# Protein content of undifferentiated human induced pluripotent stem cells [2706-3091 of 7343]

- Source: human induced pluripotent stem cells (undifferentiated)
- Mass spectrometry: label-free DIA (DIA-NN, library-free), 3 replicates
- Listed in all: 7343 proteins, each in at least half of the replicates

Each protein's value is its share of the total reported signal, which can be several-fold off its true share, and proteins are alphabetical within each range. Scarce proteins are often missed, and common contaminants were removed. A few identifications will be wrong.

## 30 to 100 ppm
- ATP-binding cassette sub-family F member 3 (ABCF3)
- Short/branched chain specific acyl-CoA dehydrogenase, mitochondrial (ACADSB)
- Arf-GAP domain and FG repeat-containing protein 1 (AGFG1)
- 1-acyl-sn-glycerol-3-phosphate acyltransferase alpha (AGPAT1)
- Aryl hydrocarbon receptor (AHR)
- GDP-Man:Man(3)GlcNAc(2)-PP-Dol alpha-1,2-mannosyltransferase (ALG11)
- Dolichyl pyrophosphate Man9GlcNAc2 alpha-1,3-glucosyltransferase (ALG6)
- tRNA endonuclease ANKZF1 (ANKZF1)
- Anoctamin-6 (ANO6)
- Brefeldin A-inhibited guanine nucleotide-exchange protein 1 (ARFGEF1)
- Armadillo repeat-containing X-linked protein 3 (ARMCX3)
- Damage-control phosphatase ARMT1 (ARMT1)
- Actin-related protein 2/3 complex subunit 5 (ARPC5)
- Arylsulfatase A (ARSA)
- Splicing regulator ARVCF (ARVCF)
- Histone chaperone ASF1A (ASF1A)
- Atlastin-3 (ATL3)
- ATP synthase F(1) complex subunit delta, mitochondrial (ATP5F1D)
- V-type proton ATPase subunit D (ATP6V1D)
- BPTF-associated chromatin complex component 1 (BACC1)
- Barrier-to-autointegration factor (BANF1)
- Branched-chain-amino-acid aminotransferase, mitochondrial (BCAT2)
- Branched-chain alpha-ketoacid dehydrogenase kinase (BCKDK)
- BET1 homolog (BET1)
- Bromodomain-containing protein 9 (BRD9)
- Calpain-5 (CAPN5)
- F-actin-uncapping protein LRRC16A (CARMIL1)
- Coiled-coil domain-containing protein 137 (CCDC137)
- CD2 antigen cytoplasmic tail-binding protein 2 (CD2BP2)
- HLA class II histocompatibility antigen gamma chain (CD74)
- CD9 antigen (CD9)
- Cadherin-2 (CDH2)
- Cadherin-3 (CDH3)
- Centromere protein F (CENPF)
- Chromodomain-helicase-DNA-binding protein 2 (CHD2)
- Charged multivesicular body protein 4a (CHMP4A)
- Clathrin interactor 1 (CLINT1)
- Mitochondrial disaggregase (CLPB)
- Contactin-1 (CNTN1)
- Conserved oligomeric Golgi complex subunit 1 (COG1)
- Conserved oligomeric Golgi complex subunit 6 (COG6)
- COP9 signalosome complex subunit 8 (COPS8)
- Coronin-2A (CORO2A)
- Procathepsin L (CTSL)
- Cullin-4B (CUL4B)
- Protein CUSTOS (CUSTOS)
- NADH-cytochrome b5 reductase 2 (CYB5R2)
- Dystroglycan 1 (DAG1)
- Drebrin-like protein (DBNL)
- DDB1- and CUL4-associated factor 1 (DCAF1)
- Putative hydrolase DDAH2 (DDAH2)
- Protein DDI1 homolog 2 (DDI2)
- ATP-dependent RNA helicase DDX19B (DDX19B)
- Deoxyribose-phosphate aldolase (DERA)
- Putative ATP-dependent RNA helicase DHX57 (DHX57)
- Disks large homolog 1 (DLG1)
- DNA methyltransferase 1-associated protein 1 (DMAP1)
- DnaJ homolog subfamily C member 2 (DNAJC2)
- DnaJ homolog subfamily C member 9 (DNAJC9)
- Sister chromatid cohesion protein DCC1 (DSCC1)
- Thymidylate kinase (DTYMK)
- Cytoplasmic dynein 1 light intermediate chain 1 (DYNC1LI1)
- Cytoplasmic dynein 2 intermediate chain 2 (DYNC2I2)
- Protein ECT2 (ECT2)
- Enhancer of mRNA-decapping protein 4 (EDC4)
- Translation initiation factor eIF2B subunit delta (EIF2B4)
- ER membrane protein complex subunit 4 (EMC4)
- Bis(5'-adenosyl)-triphosphatase ENPP4 (ENPP4)
- Protein 4.1 (EPB41)
- Epsin-2 (EPN2)
- Exonuclease 3'-5' domain-containing protein 2 (EXD2)
- Exocyst complex component 5 (EXOC5)
- Exocyst complex component 6B (EXOC6B)
- Acyl-CoA (8-3)-desaturase (FADS1)
- Oxaloacetate tautomerase FAHD1, mitochondrial (FAHD1)
- Peptidyl-prolyl cis-trans isomerase FKBP11 (FKBP11)
- Filamin-C (FLNC)
- Formin-binding protein 1-like (FNBP1L)
- Plasma alpha-L-fucosidase (FUCA2)
- Glucose-6-phosphatase 3 (G6PC3)
- GA-binding protein alpha chain (GABPA)
- Polypeptide N-acetylgalactosaminyltransferase 1 (GALNT1)
- Guanidinoacetate N-methyltransferase (GAMT)
- Glutamyl-tRNA(Gln) amidotransferase subunit B, mitochondrial (GATB)
- Ganglioside-induced differentiation-associated protein 1 (GDAP1)
- Guided entry of tail-anchored proteins factor 1 (GET1)
- Glutathione synthetase (GSS)
- PTB domain-containing engulfment adapter protein 1 (GULP1)
- Beta-glucuronidase (GUSB)
- Histone deacetylase 3 (HDAC3)
- Hexosaminidase D (HEXD)
- Protein HIRA (HIRA)
- High mobility group protein 20A (HMG20A)
- High mobility group nucleosome-binding domain-containing protein 5 (HMGN5)
- Estradiol 17-beta-dehydrogenase 11 (HSD17B11)
- Basement membrane-specific heparan sulfate proteoglycan core protein (HSPG2)
- Protein HTATIP2 (HTATIP2)
- Interferon-related developmental regulator 2 (IFRD2)
- Intraflagellar transport protein 27 homolog (IFT27)
- Integrin-linked kinase-associated serine/threonine phosphatase 2C (ILKAP)
- Integrator complex subunit 2 (INTS2)
- Integrator complex subunit 4 (INTS4)
- Integrator complex subunit 5 (INTS5)
- Integrator complex subunit 9 (INTS9)
- Interferon regulatory factor 2-binding protein 1 (IRF2BP1)
- Iron-sulfur cluster assembly 2 homolog, mitochondrial (ISCA2)
- Interferon-stimulated 20 kDa exonuclease-like 2 (ISG20L2)
- Inosine triphosphate pyrophosphatase (ITPA)
- Intersectin-1 (ITSN1)
- Protein Jade-1 (JADE1)
- Kelch repeat and BTB domain-containing protein 2 (KBTBD2)
- Lysine-specific demethylase 5B (KDM5B)
- Kinesin-like protein KIFC1 (KIFC1)
- Importin subunit alpha-5 (KPNA1)
- Protein KRI1 homolog (KRI1)
- Lethal(3)malignant brain tumor-like protein 3 (L3MBTL3)
- Ragulator complex protein LAMTOR1 (LAMTOR1)
- Glutathione S-transferase LANCL1 (LANCL1)
- Xylosyl- and glucuronyltransferase LARGE2 (LARGE2)
- La-related protein 4B (LARP4B)
- Leucine carboxyl methyltransferase 1 (LCMT1)
- Lipase maturation factor 2 (LMF2)
- Lysophospholipid acyltransferase LPCAT4 (LPCAT4)
- Lipoma-preferred partner (LPP)
- Leucine-rich repeat serine/threonine-protein kinase 1 (LRRK1)
- U6 snRNA-associated Sm-like protein LSm6 (LSM6)
- ADP-ribose glycohydrolase MACROD1 (MACROD1)
- Membrane-associated guanylate kinase, WW and PDZ domain-containing protein 1 (MAGI1)
- Dual specificity mitogen-activated protein kinase kinase 1 (MAP2K1)
- Ensconsin (MAP7)
- eEF1A lysine and N-terminal methyltransferase (METTL13)
- N(6)-adenosine-methyltransferase catalytic subunit METTL3 (METTL3)
- Protein-L-histidine N-pros-methyltransferase (METTL9)
- Mitofusin-2 (MFN2)
- Transport and Golgi organization protein 1 homolog (MIA3)
- Multimerin-2 (MMRN2)
- Motile sperm domain-containing protein 2 (MOSPD2)
- Mitochondrial pyruvate carrier 2 (MPC2)
- Multiple PDZ domain protein (MPDZ)
- Large ribosomal subunit protein mL53 (MRPL53)
- Mitochondrial amidoxime-reducing component 1 (MTARC1)
- Poly(A) RNA polymerase, mitochondrial (MTPAP)
- Adenine DNA glycosylase (MUTYH)
- N-alpha-acetyltransferase 10 (NAA10)
- H/ACA ribonucleoprotein complex non-core subunit NAF1 (NAF1)
- Nuclear cap-binding protein subunit 3 (NCBP3)
- Neurochondrin (NCDN)
- NADH dehydrogenase [ubiquinone] 1 alpha subcomplex assembly factor 4 (NDUFAF4)
- Protein arginine methyltransferase NDUFAF7, mitochondrial (NDUFAF7)
- NADH dehydrogenase [ubiquinone] 1 beta subcomplex subunit 5, mitochondrial (NDUFB5)
- Ubiquitin-like protein NEDD8 (NEDD8)
- Nuclear transcription factor Y subunit gamma (NFYC)
- Nidogen-1 (NID1)
- Protein NipSnap homolog 3A (NIPSNAP3A)
- NAD(P) transhydrogenase, mitochondrial (NNT)
- Nitric oxide-associated protein 1 (NOA1)
- RNA-binding protein NOB1 (NOB1)
- RNA-binding protein Nova-2 (NOVA2)
- Nurim (NRM)
- Non-structural maintenance of chromosomes element 1 homolog (NSMCE1)
- Protein numb homolog (NUMB)
- ADP-ribose glycohydrolase OARD1 (OARD1)
- Oxysterol-binding protein-related protein 1 (OSBPL1A)
- tRNA N6-adenosine threonylcarbamoyltransferase (OSGEP)
- Polyadenylate-binding protein-interacting protein 1 (PAIP1)
- Serine/threonine-protein kinase PAK 1 (PAK1)
- Serine/threonine-protein kinase PAK 4 (PAK4)
- PALM2-AKAP2 fusion protein (PALM2AKAP2)
- Mitochondrial import inner membrane translocase subunit TIM16 (PAM16)
- Poly(A) polymerase alpha (PAPOLA)
- PRKC apoptosis WT1 regulator protein (PAWR)
- [Pyruvate dehydrogenase [acetyl-transferring]]-phosphatase 1, mitochondrial (PDP1)
- Prefoldin subunit 2 (PFDN2)
- Polyhomeotic-like protein 1 (PHC1)
- PHD finger protein 6 (PHF6)
- Phosphoinositide 3-kinase regulatory subunit 4 (PIK3R4)
- Membrane-associated tyrosine- and threonine-specific cdc2-inhibitory kinase (PKMYT1)
- Lysosomal phospholipase A and acyltransferase (PLA2G15)
- 1-phosphatidylinositol 4,5-bisphosphate phosphodiesterase beta-3 (PLCB3)
- Protein PML (PML)
- Patatin-like phospholipase domain-containing protein 6 (PNPLA6)
- GDP-fucose protein O-fucosyltransferase 1 (POFUT1)
- GDP-fucose protein O-fucosyltransferase 2 (POFUT2)
- DNA-directed RNA polymerases I and III subunit RPAC2 (POLR1D)
- POU domain, class 5, transcription factor 1 (POU5F1)
- Peptidyl-prolyl cis-trans isomerase-like 4 (PPIL4)
- Protein phosphatase 1 regulatory subunit 7 (PPP1R7)
- Serine/threonine-protein phosphatase 2A 56 kDa regulatory subunit epsilon isoform (PPP2R5E)
- Protein phosphatase 3 catalytic subunit alpha (PPP3CA)
- Serine/threonine-protein phosphatase 4 regulatory subunit 3A (PPP4R3A)
- Guanine nucleotide-exchange factor SEC12 (PREB)
- Protein kinase C gamma type (PRKCG/PRKCA)
- Interferon-inducible double-stranded RNA-dependent protein kinase activator A (PRKRA)
- Endothelial protein C receptor (PROCR)
- Prominin-1 (PROM1)
- Ribose-phosphate pyrophosphokinase 1 (PRPS1)
- Phosphoribosyl pyrophosphate synthase-associated protein 1 (PRPSAP1)
- Proteasome activator complex subunit 4 (PSME4)
- Proteasome assembly chaperone 2 (PSMG2)
- Pentatricopeptide repeat-containing protein 1, mitochondrial (PTCD1)
- Phosphatidylserine synthase 2 (PTDSS2)
- Prostaglandin reductase 1 (PTGR1)
- Focal adhesion kinase 1 (PTK2)
- Tyrosine-protein phosphatase non-receptor type 2 (PTPN2)
- Peroxidasin homolog (PXDN)
- Glutamyl-tRNA(Gln) amidotransferase subunit A, mitochondrial (QRSL1)
- Rab3 GTPase-activating protein catalytic subunit (RAB3GAP1)
- Rac GTPase-activating protein 1 (RACGAP1)
- Ankycorbin (RAI14)
- Probable arginine--tRNA ligase, mitochondrial (RARS2)
- E3 ubiquitin-protein ligase RBBP6 (RBBP6)
- Histone-binding protein RBBP7 (RBBP7)
- RNA-binding protein 42 (RBM42)
- Reticulocalbin-1 (RCN1)
- RalBP1-associated Eps domain-containing protein 1 (REPS1)
- Regulator of microtubule dynamics protein 3 (RMDN3)
- E3 ubiquitin-protein ligase RNF114 (RNF114)
- mRNA-capping enzyme (RNGTT)
- Aminopeptidase RNPEPL1 (RNPEPL1)
- Roundabout homolog 2 (ROBO2/ROBO1)
- Reactive oxygen species modulator 1 (ROMO1)
- Ribonuclease P protein subunit p25 (RPP25)
- Ribosomal protein S6 kinase alpha-1 (RPS6KA1)
- RNA 3'-terminal phosphate cyclase (RTCA)
- RNA transcription, translation and transport factor protein (RTRAF)
- Protein SAAL1 (SAAL1)
- Protein strawberry notch homolog 1 (SBNO1)
- Splicing factor, arginine/serine-rich 19 (SCAF1)
- Protein SCO1 homolog, mitochondrial (SCO1)
- Secernin-1 (SCRN1)
- Syntenin-1 (SDCBP)
- Stromal cell-derived factor 2-like protein 1 (SDF2L1)
- Ethanolaminephosphotransferase 1 (SELENOI)
- Thioredoxin reductase-like selenoprotein T (SELENOT)
- SH3 domain-binding glutamic acid-rich-like protein 2 (SH3BGRL2)
- Peroxisomal membrane protein PMP34 (SLC25A17)
- Mitochondrial glutamate carrier 1 (SLC25A22)
- Acetyl-coenzyme A transporter 1 (SLC33A1)
- Solute carrier family 35 member B1 (SLC35B1)
- Kanadaptin (SLC4A1AP)
- Sorbin and SH3 domain-containing protein 1 (SORBS1)
- Sorbin and SH3 domain-containing protein 2 (SORBS2)
- Sortilin-related receptor (SORL1)
- SPATS2-like protein (SPATS2L)
- Kunitz-type protease inhibitor 1 (SPINT1)
- Signal peptide peptidase-like 2A (SPPL2A)
- SPRY domain-containing protein 4 (SPRYD4)
- Striatin-interacting protein 1 (STRIP1)
- Syntaxin-12 (STX12)
- Syntaxin-3 (STX3)
- Syntaxin-binding protein 4 (STXBP4)
- Synaptogyrin-1 (SYNGR1)
- Tax1-binding protein 3 (TAX1BP3)
- TBC1 domain family member 9B (TBC1D9B)
- Tubulin-folding cofactor B (TBCB)
- F-box-like/WD repeat-containing protein TBL1X (TBL1X/TBL1XR1)
- TATA-box-binding protein (TBP)
- Tyrosyl-DNA phosphodiesterase 1 (TDP1)
- Terminal nucleotidyltransferase 4B (TENT4B)
- Telomeric repeat-binding factor 2 (TERF2)
- Transcription factor CP2-like protein 1 (TFCP2L1)
- Trimethylguanosine synthase (TGS1)
- tRNA (guanine(6)-N(2))-methyltransferase THUMP3 (THUMPD3)
- Fructose-2,6-bisphosphatase TIGAR (TIGAR)
- Protein timeless homolog (TIMELESS)
- Mitochondrial import inner membrane translocase subunit Tim21 (TIMM21)
- TIP41-like protein (TIPRL)
- Transmembrane protein 11, mitochondrial (TMEM11)
- Transmembrane protein 161A (TMEM161A)
- Mitochondrial import receptor subunit TOM22 homolog (TOMM22)
- TOX high mobility group box family member 4 (TOX4)
- Quinone oxidoreductase PIG3 (TP53I3)
- TraB domain-containing protein (TRABD)
- E3 ubiquitin-protein ligase TRIM22 (TRIM22)
- Zinc finger protein RFP (TRIM27)
- tRNA 2'-phosphotransferase 1 (TRPT1)
- Dual specificity protein kinase TTK (TTK)
- Thioredoxin domain-containing protein 15 (TXNDC15)
- Thymidylate synthase (TYMS)
- Ubiquitin-conjugating enzyme E2 S (UBE2S)
- Ubiquitin-conjugating enzyme E2 variant 2 (UBE2V2)
- Ubiquitin-protein ligase E3A (UBE3A)
- Ubiquitin conjugation factor E4 A (UBE4A)
- Ubinuclein-2 (UBN2)
- UBX domain-containing protein 1 (UBXN1)
- UDP-glucuronosyltransferase 3A2 (UGT3A2)
- Regulator of nonsense transcripts 2 (UPF2)
- Utrophin (UTRN)
- UDP-glucuronic acid decarboxylase 1 (UXS1)
- Intermembrane lipid transfer protein VPS13C (VPS13C)
- Vacuolar protein sorting-associated protein 26B (VPS26B)
- Vacuolar protein sorting-associated protein 45 (VPS45)
- Vacuolar protein sorting-associated protein 51 homolog (VPS51)
- Vacuolar protein sorting-associated protein 53 homolog (VPS53)
- Serine/threonine-protein kinase VRK2 (VRK2)
- von Willebrand factor (VWF)
- WD repeat-containing protein 89 (WDR89)
- Protein Wiz (WIZ)
- DNA repair protein XRCC4 (XRCC4)
- YTH domain-containing family protein 3 (YTHDF3)
- Zinc finger MYM-type protein 3 (ZMYM3)
- Zinc finger protein 687 (ZNF687)

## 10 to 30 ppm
- Beta-adducin (ADD2)
- Dolichyl-phosphate beta-glucosyltransferase (ALG5)
- Annexin A4 (ANXA4)
- Armadillo repeat-containing protein 1 (ARMC1)
- Activating signal cointegrator 1 complex subunit 3 (ASCC3)
- Cysteine protease ATG4B (ATG4B)
- Phospholipid-transporting ATPase IA (ATP8A1)
- BRISC and BRCA1-A complex member 1 (BABAM1)
- Caspase-6 (CASP6)
- Vacuolar fusion protein CCZ1 homolog B (CCZ1B/CCZ1)
- Chromodomain-helicase-DNA-binding protein 9 (CHD9/CHD8/CHD7)
- Conserved oligomeric Golgi complex subunit 3 (COG3)
- Conserved oligomeric Golgi complex subunit 8 (COG8)
- Coatomer subunit epsilon (COPE)
- Cystatin-B (CSTB)
- 5-hydroxymethyl-dUMP N-hydrolase (DNPH1)
- Eukaryotic translation initiation factor 1b (EIF1B/EIF1)
- ER membrane protein complex subunit 8 (EMC8)
- Ergosterol biosynthetic protein 28 homolog (ERG28)
- FAS-associated factor 1 (FAF1)
- FAST kinase domain-containing protein 5, mitochondrial (FASTKD5)
- Glycine amidinotransferase, mitochondrial (GATM)
- DNA replication complex GINS protein PSF1 (GINS1)
- ARF GTPase-activating protein GIT1 (GIT1)
- GTP-binding protein 10 (GTPBP10)
- E3 ubiquitin-protein ligase HECTD1 (HECTD1)
- Adenosine 5'-monophosphoramidase HINT1 (HINT1)
- Huntingtin (HTT)
- Protein-S-isoprenylcysteine O-methyltransferase (ICMT)
- Isopentenyl-diphosphate Delta-isomerase 1 (IDI1)
- ER lumen protein-retaining receptor 2 (KDELR2)
- Keratin, type II cytoskeletal 7 (KRT7)
- Tyrosine-protein kinase Lck (LCK)
- LIM domain and actin-binding protein 1 (LIMA1)
- Mitotic spindle assembly checkpoint protein MAD2A (MAD2L1)
- Microtubule-associated protein 1 light chain 3 alpha (MAP1LC3A)
- Mediator of RNA polymerase II transcription subunit 24 (MED24)
- RNA-binding protein MEX3A (MEX3A)
- Myosin phosphatase Rho-interacting protein (MPRIP)
- rRNA methyltransferase 3, mitochondrial (MRM3)
- Large ribosomal subunit protein uL10m (MRPL10)
- Large ribosomal subunit protein mL48 (MRPL48)
- Small ribosomal subunit protein mS26 (MRPS26)
- Cytochrome c oxidase subunit 1 (MT-CO1)
- Asparaginyl-tRNA synthetase (NARS2)
- Nibrin (NBN)
- Condensin complex subunit 2 (NCAPH)
- Negative elongation factor A (NELFA)
- Non-structural maintenance of chromosomes element 4 homolog A (NSMCE4A)
- FMR1-interacting protein NUFIP2 (NUFIP2)
- Opioid growth factor receptor (OGFR)
- Endoplasmic reticulum protein SC65 (P3H4)
- Probable proline--tRNA ligase, mitochondrial (PARS2)
- Presequence protease, mitochondrial (PITRM1)
- Phospholipid transfer protein (PLTP)
- Protein O-glucosyltransferase 3 (POGLUT3)
- DNA polymerase epsilon subunit 2 (POLE2)
- DNA-directed RNA polymerase I subunit RPA34 (POLR1G)
- DNA-directed RNA polymerase III subunit RPC6 (POLR3F)
- Serine/threonine-protein phosphatase 4 regulatory subunit 2 (PPP4R2)
- Protein PRRC2A (PRRC2A)
- RNA-binding motif protein, X-linked 2 (RBMX2)
- REST corepressor 1 (RCOR1)
- Retinol dehydrogenase 14 (RDH14)
- Mitochondrial Rho GTPase 1 (RHOT1)
- RNA polymerase II-associated protein 1 (RPAP1)
- Sex comb on midleg-like protein 2 (SCML2)
- Semaphorin-6A (SEMA6A)
- Glia-derived nexin (SERPINE2)
- Endophilin-B1 (SH3GLB1)
- SH3 and PX domain-containing protein 2B (SH3PXD2B)
- Transcription factor SOX-2 (SOX2)
- Syntaxin-binding protein 1 (STXBP1)
- TBC1 domain family member 4 (TBC1D4)
- Threonine synthase-like 1 (THNSL1)
- Transmembrane protein 192 (TMEM192)
- Transmembrane protein 245 (TMEM245)
- tRNA (guanine(26)-N(2))-dimethyltransferase (TRMT1)
- Pseudouridylate synthase TRUB1 (TRUB1)
- Vesicle-associated membrane protein 7 (VAMP7)
- Vacuolar protein sorting-associated protein 33B (VPS33B)
- WD repeat-containing protein 70 (WDR70)
- Protein YIF1A (YIF1A)
- Zinc finger CCCH domain-containing protein 13 (ZC3H13)